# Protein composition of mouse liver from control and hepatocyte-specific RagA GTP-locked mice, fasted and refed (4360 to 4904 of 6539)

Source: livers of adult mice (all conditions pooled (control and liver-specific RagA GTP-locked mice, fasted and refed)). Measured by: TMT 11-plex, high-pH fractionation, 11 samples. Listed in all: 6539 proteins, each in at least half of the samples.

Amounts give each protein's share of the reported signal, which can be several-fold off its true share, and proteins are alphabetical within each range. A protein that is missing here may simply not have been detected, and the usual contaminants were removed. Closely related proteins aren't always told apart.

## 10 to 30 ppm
- 0610009B22Rik
- 2900026A02Rik
- A430005L14Rik
- Aaas
- Aak1
- Abcd4
- Abcg8
- Adar
- Adcy9
- Add2
- Adgre1
- Aftph
- Aif1
- Akap12
- Akr1b10
- Aldh3b1/Aldh3b3
- Alg11
- Alg14
- Alg6
- Alg9
- Anapc2
- Anapc5
- Anapc7
- Ang
- Ankrd44
- Anp32e
- Apoa2
- Araf
- Arglu1
- Arhgap25
- Arhgap29
- Arhgap45
- Arhgef11
- Arhgef40
- Arl8a
- Arpin
- Asap2
- Ascc2
- Asns
- Atxn10
- Atxn3
- Babam1
- Bax
- Becn1
- Bicd2
- Bloc1s1
- Bloc1s4
- Bop1
- Bptf
- Bri3bp
- Brix1
- C1galt1
- C6
- Ca5b
- Calcoco1
- Calcrl
- Cant1
- Capn7
- Cavin3
- Cbfb
- Ccdc124
- Ccdc43
- Ccdc50
- Ccm2
- Cd14
- Cd44
- Cd82
- Cdc23
- Cdc42bpg
- Cebpa
- Cebpb
- Cenpe
- Cers6
- Cetn2
- Cfhr2
- Chd2
- Chn2
- Cldn3
- Clp1
- Cmc2
- Cmtm6
- Cnot11
- Cnot6l
- Coa3
- Col4a1
- Col5a1
- Col6a6
- Commd1
- Commd10
- Commd3
- Coq10b
- Coro2b
- Cox6a1
- Cpeb4
- Cpne2
- Cry1
- Ctbs
- Ctdp1
- Ctdsp1
- Ctse
- Cux1
- Cwf19l2
- Cyb5d2
- Cyba
- Cyria
- Dab2
- Dad1
- Daglb
- Dalrd3
- Dars2
- Ddx24
- Ddx28
- Dennd11
- Dennd1a
- Dennd6a
- Dffa
- Dgat2
- Dgkz
- Dhx57
- Dhx8
- Dlg3
- Dnajc16
- Dnajc21
- Dnajc28
- Dnase2
- Dock10
- Dtnbp1
- Dut
- Dym
- Dyrk1a
- Eed
- Ehbp1
- Ehbp1l1
- Elane
- Elmo1
- Elp4
- Emc6
- Eml3
- Endod1
- Enpp4
- Entpd8
- Epb4.1
- Epdr1
- Epm2a
- Epn2
- Erbb3
- Erlin1
- Errfi1
- Esrra
- Etfrf1
- Evl
- Exoc3l2
- Exosc1
- Exosc4
- F7
- Faf1
- Fastkd5
- Fbxo38
- Fbxo4
- Fgd4
- Fig4
- Fkbp11
- Fmnl1
- Fmnl2
- Fnbp1l
- Fndc3b
- Focad
- Folr2
- Frg1
- Fsaf1
- Fuca1
- Fxn
- Fyb1
- G6pc1
- Gabarap
- Garem1
- Gatd1
- Gba2
- Gbp5
- Gdpgp1
- Ghr
- Gigyf1
- Gimap9
- Gltp
- Gltpd2
- Gm15800
- Gnl3
- Gnl3l
- Golph3l
- Gpat4
- Grn
- Gtf2e2
- Gtpbp8
- Gyk
- Gypc
- H2-Ab1
- H2-Q7
- Hck
- Heatr3
- Heatr6
- Hgsnat
- Hist1h2af/Hist1h2ap/Hist1h2ao/…
- Hkdc1
- Hmgcr
- Homer2
- Hyal1
- Ifi44
- Ifit2
- Igfals
- Igfbp1
- Ighv1-26
- Ighv7-3
- Igkv12-47
- Igkv14-126
- Igkv5-48
- Igsf11
- Ilrun
- Inhbc
- Ints11
- Ip6k1
- Ipo11
- Irgq
- Isg20l2
- Itga3
- Itga6
- Itgam
- Itgb5
- Jagn1
- Kct2
- Kdm2a
- Kdm3b
- Kif2a
- Kif3b/Kif3c
- Kifap3
- Klc1
- Klhl22
- Klhl25
- Kpna2
- Kpna4
- Kptn
- Kri1
- Lamtor3
- Lcmt1
- Letmd1
- Limd2
- Lmbrd2
- Lrat
- Lrrc8c
- Lyar
- Lyz2
- Mad2l1
- Maged1
- Map7d1
- Marchf6
- Marcksl1
- Mb21d2
- Mbd3
- Mcm2
- Mcm3ap
- Mcm7
- Med12
- Mertk
- Mff
- Mfsd4b1
- Mga
- Mgmt
- Mical3
- Minpp1
- Mlkl
- Mndal
- Mob2
- Mob4
- Mpdu1
- Mrpl14
- Mrpl33
- Mrpl34
- Mrpl48
- Mrpl54
- Mrps10
- Mrps12
- Mrps18a
- Mrps21
- Msi2
- Mthfs
- Mup2
- Mustn1
- Mxra8
- Myh3
- Myh4/Myh8
- Myl12a
- Myl9
- Myo10
- Myo19
- Napsa
- Nav2
- Nbeal2
- Ncf1
- Nck2
- Nde1
- Nelfb
- Neu1
- Nfx1
- Nfxl1
- Nmd3
- Nme6
- Nob1
- Noc2l
- Notch2
- Nr2f6
- Nrbf2
- Nsa2
- Nsrp1
- Nt5dc1
- Ntpcr
- Nucb2
- Nudt8
- Oard1
- Ocln
- Oxa1l
- Pals1
- Pank2
- Papola
- Parvb
- Pcif1
- Pggt1b
- Phlda1
- Phykpl
- Pigk
- Pik3cb
- Pikfyve
- Plekhf1
- Plekhf2
- Plscr1
- Pltp
- Pnkd
- Pofut1
- Pofut2
- Pold1
- Polr1c
- Polr2g
- Polrmt
- Ppbp
- Ppp1r2
- Ppp1r37
- Ppp1r3b
- Ppp1r3g
- Ppp4r1
- Ppp6r2
- Prcc
- Prg4
- Prlr
- Proz
- Prpf38b
- Psat1
- Psme3ip1
- Psph
- Pum2
- Pvalb
- Pwp1
- Pxk
- Pygm
- Pyhin1/Ifi214
- Q3TQI7, Splicing factor C9orf78 homolog
- Q91WD4, UPF0415 protein C7orf25 homolog
- Qsox2
- Qtrt1
- Rab12
- Rab9a
- Ralgapb
- Ralgps2
- Rasgrp2
- Rassf6
- Rb1cc1
- Rbbp4
- Rbbp5
- Rbfox2/Rbfox1
- Rbm19
- Rbm26
- Rbm6
- Rbm7
- Rbsn
- Rbx1
- Rcsd1
- Reep3
- Rel
- Rexo2
- Rfc1
- Rfc2
- Rgp1
- Rhod
- Ring1
- Ripor1
- Rnf121
- Rnf135
- Rnf2
- Rnf31
- Rpa2
- Rpia
- Rpl22l1
- Rpp30
- Rps27
- Rps6ka4
- Rps6kb2
- Rpusd3
- Rreb1
- Rrp1
- Rrp12
- S100a4
- Saa4
- Sash1
- Scap
- Sccpdh
- Selenop
- Setd2
- Setx
- Sgk3
- Sh2d4a
- Sh3pxd2a
- Shfl
- Shoc2
- Sigirr
- Sil1
- Skap2
- Slc12a4
- Slc16a12
- Slc20a2
- Slc22a5
- Slc25a44
- Slc66a2
- Slc6a13
- Slc7a2
- Slc9a1
- Smarcal1
- Smarcb1
- Smarcc1
- Smarce1
- Smim12
- Smoc1
- Smpd1
- Sms
- Snrpf
- Snx29
- Snx30
- Snx7
- Sod3
- Specc1
- Spg11
- Spg21
- Spp2
- Sppl2a
- Srebf1
- Ssh3
- St3gal1
- Stam
- Stap2
- Stard13
- Steep1
- Stk10
- Stk16
- Stradb
- Stx17
- Stx2
- Stx6
- Sult1e1
- Surf6
- Tab1
- Tacc2
- Taf5
- Tax1bp1
- Tbc1d22a
- Tbc1d24
- Tbck
- Tbl3
- Tcaf2
- Tcea3
- Tdrd3
- Thoc6
- Tlcd2
- Tle4
- Tlk2/Tlk1
- Tma7
- Tmem109
- Tmem168
- Tmem254
- Tmem63b
- Tmem97
- Toe1
- Topbp1
- Tor1b
- Tp53bp2
- Tppp
- Tpst1
- Tra2a
- Traf6
- Trappc2l
- Trappc5
- Trmt11
- Tsen34
- Tspan31
- Tstd3
- Ttc13
- Ttc33
- Tut1
- Tut4
- Tvp23b
- Txndc17
- Ubap2
- Ube2a
- Ube2d3/Ube2d2b
- Ube2e2
- Ube2l6
- Ube2z
- Ubl3
- Ugt1a10
- Urb1
- Uri1
- Usp40
- Utp15
- Utp3
- Utp6
- Vamp3
- Vma22
- Vps28
- Vps39
- Vrk3
- Vsig4
- Washc3
- Wdr45
- Wdr74
- Wwp1
- Xpc
- Yap1
- Yipf3
- Zbp1
- Zc3h4
- Zer1
- Zfp36l1
- Zfyve19
- Zfyve21
- Zfyve26
- Zmynd11
- Znf207
- Znf22
- Znf592
- Znf830